GTP-binding nuclear protein (PADG_04810), Paracoccidioides brasiliensis

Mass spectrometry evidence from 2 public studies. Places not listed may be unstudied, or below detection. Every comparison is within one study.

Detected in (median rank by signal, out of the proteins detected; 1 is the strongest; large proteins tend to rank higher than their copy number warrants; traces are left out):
• cultured cells — rank 61 of 1800 (1 study)
• yeast cells — rank 65 of 1200 (1 study)

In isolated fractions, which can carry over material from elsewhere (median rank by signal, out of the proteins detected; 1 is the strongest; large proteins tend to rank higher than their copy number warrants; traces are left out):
• cultured cells, extracellular vesicles — rank 37 of 660 (1 study)